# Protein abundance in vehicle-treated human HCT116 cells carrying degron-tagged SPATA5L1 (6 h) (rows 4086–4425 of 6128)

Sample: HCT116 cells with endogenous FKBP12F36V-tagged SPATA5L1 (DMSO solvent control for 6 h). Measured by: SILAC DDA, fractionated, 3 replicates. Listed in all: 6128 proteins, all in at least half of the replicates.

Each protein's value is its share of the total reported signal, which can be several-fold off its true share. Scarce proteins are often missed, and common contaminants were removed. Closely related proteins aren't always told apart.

| Symbol | Accession | Amount (ppm) |
| --- | --- | --- |
| NOTCH2 | Q04721 | 12 |
| ACOT8 | O14734 | 12 |
| PSMG4 | Q5JS54 | 12 |
| SACS | Q9NZJ4 | 12 |
| MAD2L1 | Q13257 | 12 |
| CDK2AP1/CDK2AP2 | O14519 | 12 |
| PLCD1 | P51178 | 12 |
| RPP14 | O95059 | 12 |
| METTL1 | Q9UBP6 | 12 |
| DSC2 | Q02487 | 12 |
| DHX33 | Q9H6R0 | 12 |
| CD47 | Q08722 | 12 |
| PPP2R5C | Q13362 | 12 |
| AHNAK2 | Q8IVF2 | 12 |
| TMUB2 | Q71RG4 | 12 |
| DCP1B | Q8IZD4 | 12 |
| NVL | O15381 | 12 |
| UBE4B | O95155 | 12 |
| CMTM7 | Q96FZ5 | 12 |
| PPOX | P50336 | 12 |
| TXNL4A | P83876 | 12 |
| PI4KA | P42356 | 12 |
| NRF1 | Q16656 | 12 |
| ZFYVE16 | Q7Z3T8 | 12 |
| ACSS2 | Q9NR19 | 12 |
| NHEJ1 | Q9H9Q4 | 12 |
| GDPD1 | Q8N9F7 | 12 |
| BUD13 | Q9BRD0 | 12 |
| SLC12A4 | Q9UP95 | 12 |
| SCOC | Q9UIL1 | 12 |
| ZNF385A | Q96PM9 | 12 |
| SOX9 | P48436 | 12 |
| CHMP2B | Q9UQN3 | 12 |
| CHD5 | Q8TDI0 | 12 |
| SAMD9 | Q5K651 | 12 |
| ZC3H7A | Q8IWR0 | 12 |
| MAN1A1 | P33908 | 12 |
| ATPAF1 | Q5TC12 | 12 |
| KIF22 | Q14807 | 12 |
| ERGIC2 | Q96RQ1 | 12 |
| CAMSAP1 | Q5T5Y3 | 12 |
| PEX11B | O96011 | 12 |
| NDRG2 | Q9UN36 | 12 |
| KIF14 | Q15058 | 12 |
| TMEM30A | Q9NV96 | 12 |
| SPINDOC | Q9BUA3 | 12 |
| TRAFD1 | O14545 | 12 |
| CDKAL1 | Q5VV42 | 12 |
| CDC37L1 | Q7L3B6 | 12 |
| TRIM24 | O15164 | 12 |
| VIPAS39 | Q9H9C1 | 12 |
| ZNFX1 | Q9P2E3 | 12 |
| PHAX | Q9H814 | 12 |
| PCNT | O95613 | 12 |
| KDELR1/KDELR2 | P24390 | 12 |
| TMUB1 | Q9BVT8 | 12 |
| AKT1S1 | Q96B36 | 12 |
| PDPK1/PDPK2P | O15530 | 12 |
| FRYL | O94915 | 12 |
| DGKA | P23743 | 12 |
| TSC2 | P49815 | 12 |
| HEXA | P06865 | 12 |
| TIMMDC1 | Q9NPL8 | 12 |
| UBE2C | O00762 | 12 |
| CDC42BPG | Q6DT37 | 12 |
| HERC1 | Q15751 | 12 |
| TNS4 | Q8IZW8 | 12 |
| ANKRD54 | Q6NXT1 | 12 |
| ZNF629 | Q9UEG4 | 12 |
| UIMC1 | Q96RL1 | 12 |
| PFKFB2 | O60825 | 12 |
| STXBP6 | Q8NFX7 | 12 |
| AMFR | Q9UKV5 | 12 |
| KCMF1 | Q9P0J7 | 12 |
| MINPP1 | Q9UNW1 | 12 |
| GINS2 | Q9Y248 | 12 |
| RBM38/RBM24 | Q9H0Z9 | 12 |
| IFRD2 | Q12894 | 12 |
| HRAS | P01112 | 12 |
| VTI1A | Q96AJ9 | 12 |
| INTS2 | Q9H0H0 | 12 |
| CALCOCO2 | Q13137 | 12 |
| STX17 | P56962 | 12 |
| VANGL1 | Q8TAA9 | 12 |
| SIRT5 | Q9NXA8 | 12 |
| CAAP1 | Q9H8G2 | 12 |
| ALDH5A1 | P51649 | 12 |
| DUSP9 | Q99956 | 12 |
| ELF1 | P32519 | 12 |
| FNBP4 | Q8N3X1 | 12 |
| PLEKHA5 | Q9HAU0 | 12 |
| PKP4 | Q99569 | 12 |
| PIP4K2B | P78356 | 12 |
| TAOK2 | Q9UL54 | 12 |
| GRPEL2 | Q8TAA5 | 12 |
| FBXO3 | Q9UK99 | 11 |
| P4HA2 | O15460 | 11 |
| STK11IP | Q8N1F8 | 11 |
| ZDHHC5 | Q9C0B5 | 11 |
| RAP2C | Q9Y3L5 | 11 |
| MRPL20 | Q9BYC9 | 11 |
| CNNM3 | Q8NE01 | 11 |
| WASHC4 | Q2M389 | 11 |
| USP16 | Q9Y5T5 | 11 |
| BCAP29 | Q9UHQ4 | 11 |
| RAP2A | P10114 | 11 |
| CCND1 | P24385 | 11 |
| FCF1 | Q9Y324 | 11 |
| UBL7 | Q96S82 | 11 |
| NUSAP1 | Q9BXS6 | 11 |
| ATXN3 | P54252 | 11 |
| D2HGDH | Q8N465 | 11 |
| GTF2A1 | P52655 | 11 |
| NEDD4L | Q96PU5 | 11 |
| NSMCE3 | Q96MG7 | 11 |
| GRK2 | P25098 | 11 |
| ZMIZ2 | Q8NF64 | 11 |
| PRAF2 | O60831 | 11 |
| MORF4L2 | Q15014 | 11 |
| MRPL51 | Q4U2R6 | 11 |
| SURF1 | Q15526 | 11 |
| SETD2 | Q9BYW2 | 11 |
| ZNF143 | P52747 | 11 |
| MICAL2 | O94851 | 11 |
| BCS1L | Q9Y276 | 11 |
| SMIM12 | Q96EX1 | 11 |
| ARK2N | Q96B23 | 11 |
| RAB31 | Q13636 | 11 |
| RPLP1 | P05386 | 11 |
| NFYB | P25208 | 11 |
| ARHGAP8 | P85298 | 11 |
| VKORC1L1 | Q8N0U8 | 11 |
| SDF2 | Q99470 | 11 |
| INPP5F | Q9Y2H2 | 11 |
| TAP1 | Q03518 | 11 |
| LRIF1 | Q5T3J3 | 11 |
| NUMBL | Q9Y6R0 | 11 |
| C5orf24 | Q7Z6I8 | 11 |
| MIS12 | Q9H081 | 11 |
| SEPTIN6 | Q14141 | 11 |
| VPS33A | Q96AX1 | 11 |
| B3GALT6 | Q96L58 | 11 |
| NUB1 | Q9Y5A7 | 11 |
| GOSR2 | O14653 | 11 |
| TBC1D10A | Q9BXI6 | 11 |
| MT-CYB | P00156 | 11 |
| TMEM97 | Q5BJF2 | 11 |
| RABGAP1 | Q9Y3P9 | 11 |
| CDKN2AIP | Q9NXV6 | 11 |
| XYLB | O75191 | 11 |
| SLC12A7 | Q9Y666 | 11 |
| KIAA2013 | Q8IYS2 | 11 |
| OBSCN | Q5VST9 | 11 |
| BBC3 | Q9BXH1 | 11 |
| AIDA | Q96BJ3 | 11 |
| NDUFV3 | P56181 | 11 |
| SNX8 | Q9Y5X2 | 11 |
| C1orf174 | Q8IYL3 | 11 |
| ADI1 | Q9BV57 | 11 |
| KCTD5 | Q9NXV2 | 11 |
| BAD | Q92934 | 11 |
| RSRC2 | Q7L4I2 | 11 |
| BRAP | Q7Z569 | 11 |
| FIBP | O43427 | 11 |
| SELENOF | O60613 | 11 |
| MICALL2 | Q8IY33 | 11 |
| SLC25A32 | Q9H2D1 | 11 |
| GLE1 | Q53GS7 | 11 |
| GCC2 | Q8IWJ2 | 11 |
| GPX1 | P07203 | 11 |
| H7C417 | H7C417 | 11 |
| SPRY4 | Q9C004 | 11 |
| TAF1C | Q15572 | 11 |
| EPN1 | Q9Y6I3 | 11 |
| PDK2 | Q15119 | 11 |
| SMG8 | Q8ND04 | 11 |
| EPB41L5 | Q9HCM4 | 11 |
| OSBPL10 | Q9BXB5 | 11 |
| NCS1 | P62166 | 11 |
| LAMTOR4 | Q0VGL1 | 11 |
| RNASEH2A | O75792 | 11 |
| PPP6C | O00743 | 11 |
| DOP1B | Q9Y3R5 | 11 |
| PLPP2 | O43688 | 11 |
| PLXNA1 | Q9UIW2 | 11 |
| GNG7 | O60262 | 11 |
| BRD3 | Q15059 | 11 |
| TEFM | Q96QE5 | 11 |
| NUMB | P49757 | 11 |
| PDS5B | Q9NTI5 | 11 |
| BET1 | O15155 | 11 |
| VEZF1 | Q14119 | 11 |
| SIPA1L1 | O43166 | 11 |
| SP3 | Q02447 | 11 |
| EIF4E2 | O60573 | 11 |
| KAT7 | O95251 | 11 |
| SLC5A3 | P53794 | 11 |
| IMPACT | Q9P2X3 | 11 |
| MLF2 | Q15773 | 10 |
| IRAK4 | Q9NWZ3 | 10 |
| FAM118A | Q9NWS6 | 10 |
| MAPK13 | O15264 | 10 |
| FKBP9 | O95302 | 10 |
| COMMD3 | Q9UBI1 | 10 |
| SLC35A2 | P78381 | 10 |
| PLEKHF1 | Q96S99 | 10 |
| SLC38A1 | Q9H2H9 | 10 |
| RMND1 | Q9NWS8 | 10 |
| GOLGA7 | Q7Z5G4 | 10 |
| CLYBL | Q8N0X4 | 10 |
| PURB | Q96QR8 | 10 |
| MCC | P23508 | 10 |
| TMED8 | Q6PL24 | 10 |
| RSRC1 | Q96IZ7 | 10 |
| GCA | P28676 | 10 |
| AP2S1 | P53680 | 10 |
| PRKAG1 | P54619 | 10 |
| RIPK1 | Q13546 | 10 |
| GFPT2 | O94808 | 10 |
| PREPL | Q4J6C6 | 10 |
| SELENOS | Q9BQE4 | 10 |
| GRN | P28799 | 10 |
| SSNA1 | O43805 | 10 |
| TMEM160 | Q9NX00 | 10 |
| FHL3 | Q13643 | 10 |
| EED | O75530 | 10 |
| ZNF24 | P17028 | 10 |
| NT5C3A | Q9H0P0 | 10 |
| RABEPK | Q7Z6M1 | 10 |
| NUDT16L1 | Q9BRJ7 | 10 |
| TMEM131 | Q92545 | 10 |
| ANO6 | Q4KMQ2 | 10 |
| TEAD1 | P28347 | 10 |
| RGPD5 | Q99666 | 10 |
| HIGD2A | Q9BW72 | 10 |
| TRMT2A | Q8IZ69 | 10 |
| HOMER1 | Q86YM7 | 10 |
| SORCS3 | Q9UPU3 | 10 |
| F2RL1 | P55085 | 10 |
| KDM2A | Q9Y2K7 | 10 |
| NCOR2 | Q9Y618 | 10 |
| NUDT1 | P36639 | 10 |
| COQ3 | Q9NZJ6 | 10 |
| RANBP10 | Q6VN20 | 10 |
| MAOA | P21397 | 10 |
| ERCC6 | Q03468 | 10 |
| ZNF668 | Q96K58 | 10 |
| COMMD10 | Q9Y6G5 | 10 |
| RBM45 | Q8IUH3 | 10 |
| ARRB2 | P32121 | 10 |
| C15orf40 | Q8WUR7 | 10 |
| TMEM263 | Q8WUH6 | 10 |
| TNRC6B | Q9UPQ9 | 10 |
| SEPTIN3 | Q9UH03 | 10 |
| EGFL7 | Q9UHF1 | 10 |
| MAP2K7 | O14733 | 10 |
| TBC1D8B | Q0IIM8 | 10 |
| PANK4 | Q9NVE7 | 10 |
| FAH | P16930 | 10 |
| ARMC1 | Q9NVT9 | 10 |
| BTRC | Q9Y297 | 9.9 |
| ZMYND8 | A0A087WYS3 | 9.9 |
| ORMDL3 | Q8N138 | 9.9 |
| SGF29 | Q96ES7 | 9.9 |
| KAT2A | Q92830 | 9.9 |
| SMC6 | Q96SB8 | 9.9 |
| PRKAB1 | Q9Y478 | 9.9 |
| ZNF813 | Q6ZN06 | 9.9 |
| PRUNE1 | Q86TP1 | 9.9 |
| RFK | Q969G6 | 9.8 |
| WRAP53 | Q9BUR4 | 9.8 |
| LAMTOR2 | Q9Y2Q5 | 9.8 |
| PROM1 | O43490 | 9.8 |
| DHX34 | Q14147 | 9.8 |
| PEAK1 | Q9H792 | 9.8 |
| ESS2 | Q96DF8 | 9.8 |
| SMARCAL1 | Q9NZC9 | 9.8 |
| COMMD2 | Q86X83 | 9.8 |
| GGPS1 | O95749 | 9.8 |
| PLIN2 | Q99541 | 9.8 |
| LACTB | P83111 | 9.8 |
| FHIP2A | Q5W0V3 | 9.8 |
| LYRM4 | Q9HD34 | 9.8 |
| KIF11 | P52732 | 9.8 |
| EYA3 | Q99504 | 9.8 |
| TPD52L1 | Q16890 | 9.7 |
| CHEK2 | O96017 | 9.7 |
| SETX | Q7Z333 | 9.7 |
| CYFIP2 | Q96F07 | 9.7 |
| BRD8 | Q9H0E9 | 9.7 |
| SLAIN2 | Q9P270 | 9.7 |
| CBX2 | Q14781 | 9.7 |
| MAP4K2 | Q12851 | 9.7 |
| CCDC186 | Q7Z3E2 | 9.7 |
| CHURC1-FNTB | B4DL54 | 9.7 |
| ALKBH4 | Q9NXW9 | 9.6 |
| MT-ND5 | P03915 | 9.6 |
| TAF2 | Q6P1X5 | 9.6 |
| NARS2 | Q96I59 | 9.6 |
| RBM4B | Q9BQ04 | 9.6 |
| MED22 | Q15528 | 9.6 |
| ATP2A3 | Q93084 | 9.6 |
| CDYL | Q9Y232 | 9.6 |
| ZDHHC13 | Q8IUH4 | 9.6 |
| HAUS3 | Q68CZ6 | 9.6 |
| DUSP11 | O75319 | 9.5 |
| SMAD5 | Q99717 | 9.5 |
| AGPAT2 | O15120 | 9.5 |
| PET100 | P0DJ07 | 9.5 |
| DAB2IP | Q5VWQ8 | 9.5 |
| TP53RK | Q96S44 | 9.5 |
| LDAH | Q9H6V9 | 9.5 |
| ANKRD36C | Q5JPF3 | 9.5 |
| PHLDB3 | Q6NSJ2 | 9.5 |
| SLC25A29 | Q8N8R3 | 9.5 |
| FANCD2 | Q9BXW9 | 9.4 |
| CCNT2 | O60583 | 9.4 |
| EI24 | O14681 | 9.4 |
| TAF1/TAF1L | P21675 | 9.4 |
| E2F4 | Q16254 | 9.4 |
| BET1L | Q9NYM9 | 9.4 |
| KIDINS220 | Q9ULH0 | 9.4 |
| NMNAT1 | Q9HAN9 | 9.4 |
| PCDH1 | Q08174 | 9.4 |
| RAB11FIP5 | Q9BXF6 | 9.4 |
| SAMD4B | Q5PRF9 | 9.4 |
| MEAF6 | Q9HAF1 | 9.4 |
| HINT3 | Q9NQE9 | 9.4 |
| RCC1L | Q96I51 | 9.4 |
| VMA12 | Q8N511 | 9.3 |
| FASTKD5 | Q7L8L6 | 9.3 |
| HLCS | P50747 | 9.3 |
| ZNF282/ZNF398 | Q9UDV7 | 9.3 |
| ERICH5 | Q6P6B1 | 9.3 |
| STAG1 | Q8WVM7 | 9.3 |
| WLS | Q5T9L3 | 9.3 |
| TMEM192 | Q8IY95 | 9.3 |
| CPNE2 | Q96FN4 | 9.3 |
| IAH1 | Q2TAA2 | 9.3 |
| MST1R | Q04912 | 9.3 |